rnz Ribonuclease Z in Staphylococcus aureus

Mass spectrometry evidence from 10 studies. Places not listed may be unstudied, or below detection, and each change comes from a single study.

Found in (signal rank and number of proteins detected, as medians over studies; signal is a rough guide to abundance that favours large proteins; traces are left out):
cultured cells — rank 870 of 1600 (10 studies, middle half 840 to 1000)

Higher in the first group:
cells of Staphylococcus aureus USA300 LAC grown in TSB | 16 h vs 3 h of growth | 1.6x (n=4)
secreted proteins from Staphylococcus aureus USA300 LAC cultures grown in TSB | 16 h vs 3 h of growth | 1.9x (n=4)